Polar metabolites of pustular stromatolite-forming microbial mats, Hamelin Pool, Western Australia (positive-mode LC-MS)

Pustular mats are a microbial mat type that forms stromatolites in the hypersaline intertidal zone of Hamelin Pool, Shark Bay. Field-collected mat pieces were preserved in RNAlater. Extracts were analysed by reversed-phase LC-MS on an Orbitrap instrument in positive ionisation mode.

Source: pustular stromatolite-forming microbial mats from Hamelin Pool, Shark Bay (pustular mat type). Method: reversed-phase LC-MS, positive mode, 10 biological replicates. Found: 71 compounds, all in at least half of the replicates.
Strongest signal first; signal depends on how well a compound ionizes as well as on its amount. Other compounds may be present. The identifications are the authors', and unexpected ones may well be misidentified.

Rank	Compound
1	Betaine
2	Stachydrine
3	Carnitine
4	Deoxycarnitine
5	Creatinine
6	Trigonelline
7	N-Methyl-D-aspartic acid
8	Hexose
9	Isoleucine
10	Hexose disaccharide
11	Leucine
12	Alanine or Sarcosine
13	Choline
14	Phenylalanine
15	5-Hydroxymethylfurfural
16	Erythritol
17	Adenine
18	Pyroglutamic acid
19	Tryptophan
20	Hypoxanthine
21	Urocanic acid
22	Guanine
23	Proline
24	5'-Deoxyadenosine
25	N-Formylkynurenine
26	Cytidine
27	Aspartic acid
28	Isocytosine
29	2-Hydroxyphenylalanine
30	Deoxycytidine
31	Phenethylamine
32	Picolinic acid
33	3,4-Dimethylbenzoic acid
34	5-Aminolevulinic acid
35	Gluconic acid or Gulonolactone
36	5-Hydroxy-N-formylkynurenine
37	GABA
38	Adenosine
39	4-Guanidinobutanoic acid
40	N-Acetylputrescine
41	N-Acetylglutamic acid
42	Pipecolic acid
43	Tetrahydrothiophene 1-oxide
44	Glycylleucine
45	Cytosine
46	4-Hydroxyphenylglycine
47	Tyramine
48	Allothreonine
49	Leucylproline
50	Uracil
51	Pantothenic acid
52	trans-Cinnamic acid
53	Ergothioneine
54	Imidazoleacetic acid
55	Ribose
56	Uridine
57	Pyridoxal
58	N-Acetylarginine
59	Uric acid
60	2,4-Dihydroxypteridine
61	Palmitoleic acid
62	Succinic acid
63	3-Amino-5-hydroxybenzoic acid
64	Nicotinamide
65	3-Methyl-2-oxindole
66	Deoxyuridine
67	trans-Cinnamaldehyde
68	Nicotinamide N-oxide
69	Citramalic acid
70	N-Acetylglycine
71	Glutaric acid

Glycine betaine dominates, and stachydrine, carnitine and deoxycarnitine are also prominent; these are osmoprotectants typical of salt-stressed microbes. Sugars such as a hexose and a hexose disaccharide rank relatively high here.